## Tubulin alpha chain (LOC397931) in Xenopus laevis

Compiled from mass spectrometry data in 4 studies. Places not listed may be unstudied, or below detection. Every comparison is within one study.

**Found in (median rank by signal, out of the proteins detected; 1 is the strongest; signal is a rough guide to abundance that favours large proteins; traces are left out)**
- D11 blastomere [rank 21 of 430 (1 study)]

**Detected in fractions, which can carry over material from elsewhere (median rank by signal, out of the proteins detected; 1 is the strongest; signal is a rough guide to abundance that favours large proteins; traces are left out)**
- D11 blastomere, aspirated subcellular portion [rank 15 of 1200 (1 study)]
- egg extract, chromatin [rank 310 of 1200 (1 study)]

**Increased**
- UV-C irradiated DNA vs untreated DNA — sperm chromatin re-isolated from Xenopus laevis egg extract — 2.9x (n=4)

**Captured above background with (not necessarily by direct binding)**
- SCAI-C antibody pull-down vs control IgG — antibody pull-downs from Xenopus laevis egg extract — 130x (n=4)

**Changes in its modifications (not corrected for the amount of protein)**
- S41 phosphorylation (Q5U4V6): Gwl depletion vs control antibody, at germinal vesicle breakdown — progesterone-matured Xenopus laevis oocytes injected with HA-TRIM21 mRNA — 13x lower (n=5)
- S41 phosphorylation (Q5U4V6): Gwl depletion vs control antibody, 4 h after germinal vesicle breakdown — progesterone-matured Xenopus laevis oocytes injected with HA-TRIM21 mRNA — 17x lower (n=5)
- T43 phosphorylation (Q5U4V6): Gwl depletion vs control antibody, 4 h after germinal vesicle breakdown — progesterone-matured Xenopus laevis oocytes injected with HA-TRIM21 mRNA — quantified only in control GVBD+4h (n=5)